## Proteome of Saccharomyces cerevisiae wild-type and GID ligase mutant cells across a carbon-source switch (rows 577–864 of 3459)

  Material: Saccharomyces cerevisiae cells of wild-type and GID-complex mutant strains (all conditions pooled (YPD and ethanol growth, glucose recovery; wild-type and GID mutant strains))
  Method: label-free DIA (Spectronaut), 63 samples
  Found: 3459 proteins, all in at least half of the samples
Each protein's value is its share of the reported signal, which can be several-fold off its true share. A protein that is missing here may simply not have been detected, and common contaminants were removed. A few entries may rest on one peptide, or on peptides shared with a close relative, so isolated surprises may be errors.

BCY1 (cAMP-dependent protein kinase regulatory subunit): 0.023%; PMT2 (Dolichyl-phosphate-mannose--protein mannosyltransferase 2): 0.023%; COX26 (Cytochrome c oxidase subunit 26, mitochondrial): 0.023%; PHB2 (Prohibitin-2): 0.023%; CLU1 (Clustered mitochondria protein 1): 0.023%; CDC25 (Cell division control protein 25): 0.023%; KES1 (Oxysterol-binding protein homolog 4): 0.023%; WRS1 (Tryptophan--tRNA ligase, cytoplasmic): 0.022%; SRO9 (RNA-binding protein SRO9): 0.022%; DAK1 (Dihydroxyacetone kinase 1): 0.022%; NHP6B (Non-histone chromosomal protein 6B): 0.022%; TIF34 (Eukaryotic translation initiation factor 3 subunit I): 0.022%.
RPT5 (26S proteasome regulatory subunit 6A): 0.022%; ERG6 (Sterol 24-C-methyltransferase ERG6): 0.022%; ISA2 (Iron-sulfur assembly protein 2): 0.022%; NHP6A (Non-histone chromosomal protein 6A): 0.022%; PRT1 (Eukaryotic translation initiation factor 3 subunit B): 0.022%; AIP1 (Actin-interacting protein 1): 0.022%; INO1 (Inositol-3-phosphate synthase): 0.022%; ILV6 (Acetolactate synthase small subunit, mitochondrial): 0.022%; RPA190 (DNA-directed RNA polymerase I subunit RPA190): 0.022%; VMA13 (V-type proton ATPase subunit H): 0.021%; MES1 (Methionine--tRNA ligase, cytoplasmic): 0.021%; MLP2 (Protein MLP2): 0.021%.
LIA1 (Deoxyhypusine hydroxylase): 0.021%; SEC61 (Protein transport protein SEC61): 0.021%; DFM1 (DER1-like family member protein 1): 0.021%; DHH1 (ATP-dependent RNA helicase DHH1): 0.021%; TCP1 (T-complex protein 1 subunit alpha): 0.021%; YMR099C (Glucose-6-phosphate 1-epimerase): 0.021%; SRV2 (Adenylyl cyclase-associated protein): 0.021%; SPO22 (Sporulation-specific protein 22): 0.021%; HAA1 (Transcriptional activator HAA1): 0.021%; DJP1 (DnaJ-like protein 1): 0.021%; SAM2 (S-adenosylmethionine synthase 2): 0.021%; NDI1 (Rotenone-insensitive NADH-ubiquinone oxidoreductase, mitochondrial): 0.021%.
VMA8 (V-type proton ATPase subunit D): 0.021%; MAM33 (Mitochondrial acidic protein MAM33): 0.021%; HIS1 (ATP phosphoribosyltransferase): 0.021%; EMC3 (ER membrane protein complex subunit 3): 0.021%; EDE1 (EH domain-containing and endocytosis protein 1): 0.021%; GDH3 (NADP-specific glutamate dehydrogenase 2): 0.021%; ADE6 (Phosphoribosylformylglycinamidine synthase): 0.021%; TRP2 (Anthranilate synthase component 1): 0.021%; RCF2 (Respiratory supercomplex factor 2, mitochondrial): 0.021%; AHA1 (Hsp90 co-chaperone AHA1): 0.02%; NHP2 (H/ACA ribonucleoprotein complex subunit NHP2): 0.02%; QCR9 (Cytochrome b-c1 complex subunit 9, mitochondrial): 0.02%.
HOM3 (Aspartokinase): 0.02%; POL1 (DNA polymerase alpha catalytic subunit A): 0.02%; RVB1 (RuvB-like protein 1): 0.02%; ARO3 (Phospho-2-dehydro-3-deoxyheptonate aldolase, phenylalanine-inhibited): 0.02%; LYS21 (Homocitrate synthase, mitochondrial): 0.02%; ODC1 (Mitochondrial 2-oxodicarboxylate carrier 1): 0.02%; RPC40 (DNA-directed RNA polymerases I and III subunit RPAC1): 0.02%; COX5A (Cytochrome c oxidase subunit 5A, mitochondrial): 0.02%; ADH5 (Alcohol dehydrogenase 5): 0.02%; RVB2 (RuvB-like protein 2): 0.02%; NPC2 (Phosphatidylglycerol/phosphatidylinositol transfer protein): 0.02%; DMA2 (E3 ubiquitin-protein ligase DMA2): 0.02%.
ADE2 (Phosphoribosylaminoimidazole carboxylase): 0.02%; SUP35 (Eukaryotic peptide chain release factor GTP-binding subunit): 0.02%; TPM2 (Tropomyosin-2): 0.02%; URA4 (Dihydroorotase): 0.02%; HEM1 (5-aminolevulinate synthase, mitochondrial): 0.02%; CCT8 (T-complex protein 1 subunit theta): 0.02%; YPR010C-A (UPF0495 protein YPR010C-A): 0.02%; RLI1 (Translation initiation factor RLI1): 0.02%; TPS2 (Trehalose-phosphatase): 0.02%; YET3 (Endoplasmic reticulum transmembrane protein 3): 0.019%; NEW1 ([NU+] prion formation protein 1): 0.019%; PET10 (Protein PET10): 0.019%.
TIM8 (Mitochondrial import inner membrane translocase subunit TIM8): 0.019%; UBC4 (Ubiquitin-conjugating enzyme E2 4): 0.019%; RPN1 (26S proteasome regulatory subunit RPN1): 0.019%; SNN1 (Biogenesis of lysosome-related organelles complex 1 subunit SNN1): 0.019%; MDH3 (Malate dehydrogenase, peroxisomal): 0.019%; GOR1 (Glyoxylate reductase 1): 0.019%; RPT2 (26S proteasome regulatory subunit 4 homolog): 0.019%; SEC27 (Coatomer subunit beta'): 0.019%; MVD1 (Diphosphomevalonate decarboxylase): 0.019%; SSH1 (Sec sixty-one protein homolog): 0.019%; CAR2 (Ornithine aminotransferase): 0.019%; GDI1 (Rab GDP-dissociation inhibitor): 0.019%.
FHL1 (Pre-rRNA-processing protein FHL1): 0.019%; ARP3 (Actin-related protein 3): 0.019%; PRE6 (Proteasome subunit alpha type-4): 0.019%; PDX3 (Pyridoxamine 5'-phosphate oxidase): 0.019%; EFM4 (Protein-lysine N-methyltransferase EFM4): 0.019%; YMR31 (Alpha-ketoglutarate dehydrogenase subunit 4, mitochondrial): 0.019%; PRE5 (Proteasome subunit alpha type-6): 0.019%; VMA7 (V-type proton ATPase subunit F): 0.019%; SCL1 (Proteasome subunit alpha type-1): 0.019%; NAP1 (Nucleosome assembly protein): 0.019%; YLR179C (Uncharacterized protein YLR179C): 0.019%; PRE7 (Proteasome subunit beta type-6): 0.019%.
GFA1 (Glutamine--fructose-6-phosphate aminotransferase [isomerizing]): 0.019%; TRX3 (Thioredoxin-3, mitochondrial): 0.019%; MNP1 (Large ribosomal subunit protein bL12m): 0.019%; SEC26 (Coatomer subunit beta): 0.018%; RPL36A (Large ribosomal subunit protein eL36A): 0.018%; UBP6 (Ubiquitin carboxyl-terminal hydrolase 6): 0.018%; IMD4 (Inosine-5'-monophosphate dehydrogenase 4): 0.018%; GCN1 (eIF-2-alpha kinase activator GCN1): 0.018%; TOM20 (Mitochondrial import receptor subunit TOM20): 0.018%; APA1 (Protein APA1): 0.018%; ERG2 (C-8 sterol isomerase ERG2): 0.018%; QCR7 (Cytochrome b-c1 complex subunit 7, mitochondrial): 0.018%.
YPR1 (Aldehyde reductase YPR1): 0.018%; RIB4 (6,7-dimethyl-8-ribityllumazine synthase): 0.018%; XRN1 (5'-3' exoribonuclease 1): 0.018%; UBC1 (Ubiquitin-conjugating enzyme E2 1): 0.018%; HCR1 (Eukaryotic translation initiation factor 3 subunit J): 0.018%; ALO1 (D-arabinono-1,4-lactone oxidase): 0.018%; BBC1 (Myosin tail region-interacting protein MTI1): 0.018%; NCP1 (NADPH--cytochrome P450 reductase): 0.018%; KAE1 (tRNA N6-adenosine threonylcarbamoyltransferase): 0.018%; HSP30 (30 kDa heat shock protein): 0.018%; ARC40 (Actin-related protein 2/3 complex subunit 1): 0.018%; RPT6 (26S proteasome regulatory subunit 8 homolog): 0.018%.
UBC5 (Ubiquitin-conjugating enzyme E2-16 kDa): 0.018%; HSP42 (Heat shock protein 42): 0.018%; YGR130C (Uncharacterized protein YGR130C): 0.017%; YET1 (Endoplasmic reticulum transmembrane protein 1): 0.017%; CCP1 (Cytochrome c peroxidase, mitochondrial): 0.017%; GGC1 (Mitochondrial GTP/GDP carrier protein 1): 0.017%; MIC10 (MICOS complex subunit MIC10): 0.017%; HMO1 (High mobility group protein 1): 0.017%; DPH2 (2-(3-amino-3-carboxypropyl)histidine synthase subunit 2): 0.017%; VTC4 (Vacuolar transporter chaperone complex subunit 4): 0.017%; MCK1 (Protein kinase MCK1): 0.017%; YBR085C-A (Uncharacterized protein YBR085C-A): 0.017%.
TMA20 (Translation machinery-associated protein 20): 0.017%; SPF1 (Endoplasmic reticulum transmembrane helix translocase): 0.017%; EHT1 (Medium-chain fatty acid ethyl ester synthase/esterase 2): 0.017%; MRT4 (Ribosome assembly factor MRT4): 0.017%; ARP2 (Actin-related protein 2): 0.017%; ZWF1 (Glucose-6-phosphate 1-dehydrogenase): 0.017%; YMR027W (Damage-control phosphatase YMR027W): 0.017%; DDR48 (Stress protein DDR48): 0.017%; AIM9 (Altered inheritance of mitochondria protein 9, mitochondrial): 0.017%; QCR6 (Cytochrome b-c1 complex subunit 6, mitochondrial): 0.017%; FPR2 (Peptidyl-prolyl cis-trans isomerase FPR2): 0.017%; NUG1 (Nuclear GTP-binding protein NUG1): 0.017%.
BNA1 (3-hydroxyanthranilate 3,4-dioxygenase): 0.017%; IST2 (Increased sodium tolerance protein 2): 0.017%; RPN9 (26S proteasome regulatory subunit RPN9): 0.017%; RVS161 (Reduced viability upon starvation protein 161): 0.017%; HEM15 (Ferrochelatase, mitochondrial): 0.017%; HCH1 (Hsp90 co-chaperone HCH1): 0.016%; TOM22 (Mitochondrial import receptor subunit TOM22): 0.016%; YPT7 (Ypt/Rab-type GTPase YPT7): 0.016%; RPB8 (DNA-directed RNA polymerases I, II, and III subunit RPABC3): 0.016%; DBP2 (ATP-dependent RNA helicase DBP2): 0.016%; DPH5 (Diphthine methyl ester synthase): 0.016%; DNM1 (Dynamin-related protein DNM1): 0.016%.
SHR3 (Secretory component protein SHR3): 0.016%; CAP1 (F-actin-capping protein subunit alpha): 0.016%; PHO86 (Inorganic phosphate transporter PHO86): 0.016%; SLK19 (Kinetochore protein SLK19): 0.016%; LSM5 (LSM complex subunit LSM5): 0.016%; PRE9 (Proteasome subunit alpha type-3): 0.016%; LSM2 (LSM complex subunit LSM2): 0.016%; RNA1 (Ran GTPase-activating protein 1): 0.016%; CRP1 (Cruciform DNA-recognizing protein 1): 0.016%; CUB1 (Cu(2+) suppressing and bleomycin sensitive protein 1): 0.016%; SRM1 (Guanine nucleotide exchange factor SRM1): 0.016%; SSE2 (Heat shock protein homolog SSE2): 0.016%.
BNA6 (Nicotinate-nucleotide pyrophosphorylase [carboxylating]): 0.016%; SCD6 (Protein SCD6): 0.016%; AIM17 (Probable oxidoreductase AIM17): 0.016%; COQ5 (2-methoxy-6-polyprenyl-1,4-benzoquinol methylase, mitochondrial): 0.016%; QCR10 (Cytochrome b-c1 complex subunit 10, mitochondrial): 0.016%; TFS1 (Carboxypeptidase Y inhibitor): 0.016%; MAE1 (NAD-dependent malic enzyme, mitochondrial): 0.016%; CBR1 (NADH-cytochrome b5 reductase 1): 0.016%; ETR1 (Enoyl-[acyl-carrier-protein] reductase, mitochondrial): 0.015%; URA6 (Uridylate kinase): 0.015%; SRP1 (Importin subunit alpha): 0.015%; ARF2 (ADP-ribosylation factor 2): 0.015%.
TOM7 (Mitochondrial import receptor subunit TOM7): 0.015%; COA1 (Cytochrome c oxidase assembly factor 1): 0.015%; ADE4 (Amidophosphoribosyltransferase): 0.015%; PRI1 (DNA primase small subunit): 0.015%; SEC24 (Protein transport protein SEC24): 0.015%; THO1 (Protein THO1): 0.015%; RPN7 (26S proteasome regulatory subunit RPN7): 0.015%; PMT1 (Dolichyl-phosphate-mannose--protein mannosyltransferase 1): 0.015%; SBH2 (Protein transport protein SBH2): 0.015%; CIT2 (Citrate synthase, peroxisomal): 0.015%; SNC2 (Synaptobrevin homolog 2): 0.015%; DAS2 (Putative uridine kinase DAS2): 0.015%.
GCN20 (Protein GCN20): 0.015%; WBP1 (Dolichyl-diphosphooligosaccharide--protein glycosyltransferase subunit WBP1): 0.015%; LSB3 (LAS seventeen-binding protein 3): 0.015%; ELP6 (Elongator complex protein 6): 0.015%; ARC15 (Actin-related protein 2/3 complex subunit 5): 0.015%; ADY2 (Accumulation of dyads protein 2): 0.015%; TIM44 (Mitochondrial import inner membrane translocase subunit TIM44): 0.015%; RPB7 (DNA-directed RNA polymerase II subunit RPB7): 0.015%; SDH4 (Succinate dehydrogenase [ubiquinone] cytochrome b small subunit, mitochondrial): 0.015%; MAP1 (Methionine aminopeptidase 1): 0.015%; SKP1 (Suppressor of kinetochore protein 1): 0.015%; SSO2 (Protein SSO2): 0.015%.
DLD1 (D-lactate dehydrogenase [cytochrome] 1, mitochondrial): 0.015%; REE1 (Regulation of enolase protein 1): 0.015%; RPN6 (26S proteasome regulatory subunit RPN6): 0.015%; YNL208W (Uncharacterized protein YNL208W): 0.015%; GAR1 (H/ACA ribonucleoprotein complex subunit GAR1): 0.015%; ATG33 (Autophagy-related protein 33): 0.015%; RPL9B (Large ribosomal subunit protein uL6B): 0.015%; NNR2 (ATP-dependent (S)-NAD(P)H-hydrate dehydratase): 0.015%; TOM5 (Mitochondrial import receptor subunit TOM5): 0.015%; SRP40 (Suppressor protein SRP40): 0.015%; FAA4 (Long-chain-fatty-acid--CoA ligase 4): 0.015%; GCV2 (Glycine dehydrogenase (decarboxylating), mitochondrial): 0.014%.
YPT52 (GTP-binding protein YPT52): 0.014%; DAM1 (DASH complex subunit DAM1): 0.014%; SNZ1 (Pyridoxal 5'-phosphate synthase subunit SNZ1): 0.014%; ELO3 (Fatty acid elongase 3): 0.014%; GTT1 (Glutathione S-transferase 1): 0.014%; PHO3 (Constitutive acid phosphatase): 0.014%; LYS2 (L-2-aminoadipate reductase): 0.014%; NPT1 (Nicotinate phosphoribosyltransferase): 0.014%; ARC35 (Actin-related protein 2/3 complex subunit 2): 0.014%; SDH8 (Succinate dehydrogenase assembly factor 4, mitochondrial): 0.014%; ARO10 (Transaminated amino acid decarboxylase): 0.014%; ALD5 (Aldehyde dehydrogenase 5, mitochondrial): 0.014%.
RET2 (Coatomer subunit delta): 0.014%; DCS1 (m7GpppX diphosphatase): 0.014%; MPS3 (Spindle pole body assembly component MPS3): 0.014%; MOT1 (TATA-binding protein-associated factor MOT1): 0.014%; SFM1 (Protein arginine N-methyltransferase SFM1): 0.014%; PRE1 (Proteasome subunit beta type-4): 0.014%; FCY1 (Cytosine deaminase): 0.014%; CCT7 (T-complex protein 1 subunit eta): 0.014%; ALF1 (Tubulin-specific chaperone B): 0.014%; RPN12 (26S proteasome regulatory subunit RPN12): 0.014%; EMP24 (Endosomal protein P24B): 0.014%; SPT5 (Transcription elongation factor SPT5): 0.014%.
LAP2 (Leucine aminopeptidase 2): 0.014%; ATP16 (ATP synthase subunit delta, mitochondrial): 0.014%; YDL086W (Putative carboxymethylenebutenolidase): 0.014%; DLD3 (D-2-hydroxyglutarate--pyruvate transhydrogenase DLD3): 0.014%; MIC60 (MICOS complex subunit MIC60): 0.014%; EMI2 (Putative glucokinase-2): 0.014%; ALD2 (Aldehyde dehydrogenase [NAD(P)+] 1): 0.014%; DBP5 (ATP-dependent RNA helicase DBP5): 0.014%; CDC37 (Hsp90 co-chaperone Cdc37): 0.014%; FMP41 (Oxaloacetate tautomerase FMP41, mitochondrial): 0.014%; POL30 (Proliferating cell nuclear antigen): 0.014%; CCT4 (T-complex protein 1 subunit delta): 0.014%.
BRX1 (Ribosome biogenesis protein BRX1): 0.014%; CBC2 (Nuclear cap-binding protein subunit 2): 0.014%; CUE5 (Ubiquitin-binding protein CUE5): 0.014%; HSP150 (Cell wall mannoprotein HSP150): 0.014%; SPO71 (Prospore membrane adapter protein SPO71): 0.014%; SFA1 (S-(hydroxymethyl)glutathione dehydrogenase): 0.014%; YDL012C (Lipid-anchored protein YDL012C): 0.014%; GRX2 (Glutaredoxin-2): 0.014%; TCB3 (Tricalbin-3): 0.014%; HTS1 (Histidine--tRNA ligase, mitochondrial): 0.014%; PHO84 (Inorganic phosphate transporter PHO84): 0.014%; GAS3 (Probable 1,3-beta-glucanosyltransferase GAS3): 0.014%.
PAI3 (Protease A inhibitor 3): 0.014%; GSF2 (Glucose-signaling factor 2): 0.014%; RPN5 (26S proteasome regulatory subunit RPN5): 0.014%; DYN2 (Dynein light chain 1, cytoplasmic): 0.014%; GAD1 (Glutamate decarboxylase): 0.014%; ZPR1 (Zinc finger chaperone ZPR1): 0.013%; NPL4 (Nuclear protein localization protein 4): 0.013%; UBC13 (Ubiquitin-conjugating enzyme E2 13): 0.013%; HPT1 (Hypoxanthine-guanine phosphoribosyltransferase): 0.013%; MPM1 (Mitochondrial peculiar membrane protein 1): 0.013%; ERG4 (Delta(24(24(1)))-sterol reductase ERG4): 0.013%; FKS1 (1,3-beta-glucan synthase component FKS1): 0.013%.
ARX1 (Probable metalloprotease ARX1): 0.013%; PEX11 (Peroxisomal membrane protein PMP27): 0.013%; YKR070W (Mitochondrial hydrolase YKR070W): 0.013%; RNQ1 ([PIN+] prion protein RNQ1): 0.013%; GPX2 (Glutathione peroxidase-like peroxiredoxin 2): 0.013%; ATP6 (ATP synthase subunit a): 0.013%; TIM13 (Mitochondrial import inner membrane translocase subunit TIM13): 0.013%; AGX1 (Alanine--glyoxylate aminotransferase 1): 0.013%; RPL39 (Large ribosomal subunit protein eL39): 0.013%; SEC18 (Vesicular-fusion protein SEC18): 0.013%; CCT6 (T-complex protein 1 subunit zeta): 0.013%; URA7 (CTP synthase 1): 0.013%.